== Mouse dorsal root ganglia after one hour of stem cell factor versus vehicle ==

Stem cell factor (SCF) binds c-Kit, a receptor tyrosine kinase expressed by a subset of nociceptive dorsal root ganglion neurons, and promotes sensory nerve sprouting and pain hypersensitivity. Lumbar dorsal root ganglia from adult male C57BL/6 mice were treated ex vivo with 200 ng/mL recombinant SCF for one hour or with vehicle, and the total proteome was compared.

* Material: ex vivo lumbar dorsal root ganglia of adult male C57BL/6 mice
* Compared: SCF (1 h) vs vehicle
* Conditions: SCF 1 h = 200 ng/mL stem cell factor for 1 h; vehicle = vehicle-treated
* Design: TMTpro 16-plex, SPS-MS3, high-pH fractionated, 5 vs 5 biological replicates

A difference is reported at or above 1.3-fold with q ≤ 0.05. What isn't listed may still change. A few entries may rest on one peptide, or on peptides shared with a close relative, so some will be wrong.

Of 5354 proteins compared, 5 were higher and 13 lower in “SCF 1 h” than in “vehicle”.

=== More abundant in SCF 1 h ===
{"gene_name": "Cnot4", "protein": "CCR4-NOT transcription complex subunit 4", "fold": "2.4-fold"}
{"gene_name": "Smg1", "protein": "Serine/threonine-protein kinase SMG1", "fold": "2.3-fold"}
{"gene_name": "Mt1", "protein": "Metallothionein-1", "fold": "1.5-fold"}
{"gene_name": "Ppp4r2", "protein": "Serine/threonine-protein phosphatase 4 regulatory subunit 2", "fold": "1.5-fold"}
{"gene_name": "Nme2", "protein": "Nucleoside diphosphate kinase B", "fold": "1.3-fold"}

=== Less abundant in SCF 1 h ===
{"gene": "Top1", "protein": "DNA topoisomerase 1", "fold": "4-fold"}
{"gene": "Tmem254", "protein": "Transmembrane protein 254", "fold": "2-fold"}
{"gene": "Fam162a", "protein": "Protein FAM162A", "fold": "1.9-fold"}
{"gene": "Erg28", "protein": "Ergosterol biosynthetic protein 28 homolog", "fold": "1.7-fold"}
{"gene": "Ublcp1", "protein": "Ubiquitin-like domain-containing CTD phosphatase 1", "fold": "1.5-fold"}
{"gene": "Eif4e", "protein": "Eukaryotic translation initiation factor 4E", "fold": "1.5-fold"}
{"gene": "Dhcr24", "protein": "Delta(24)-sterol reductase", "fold": "1.5-fold"}
{"gene": "Entpd6", "protein": "Ectonucleoside triphosphate diphosphohydrolase 6", "fold": "1.4-fold"}
{"gene": "St8sia3", "protein": "Alpha-N-acetylneuraminate alpha-2,8-sialyltransferase ST8SIA3", "fold": "1.4-fold"}
{"gene": "Stt3b", "protein": "Dolichyl-diphosphooligosaccharide--protein glycosyltransferase subunit STT3B", "fold": "1.4-fold"}
{"gene": "Tram1", "protein": "Translocating chain-associated membrane protein 1", "fold": "1.4-fold"}
{"gene": "U2af1", "protein": "Splicing factor U2AF 35 kDa subunit", "fold": "1.3-fold"}
{"gene": "Rps9", "protein": "Small ribosomal subunit protein uS4", "fold": "1.3-fold"}

Among the proteins that differ, CNOT4 of the CCR4-NOT deadenylase complex and the nonsense-mediated decay kinase SMG1 are higher, both part of mRNA turnover machinery. Lower proteins include sterol synthesis enzymes (DHCR24, ERG28) and components of ER protein translocation and N-glycosylation (TRAM1, STT3B). Because only an hour elapsed, few total-protein differences are expected, and single-peptide measurements may account for some of them.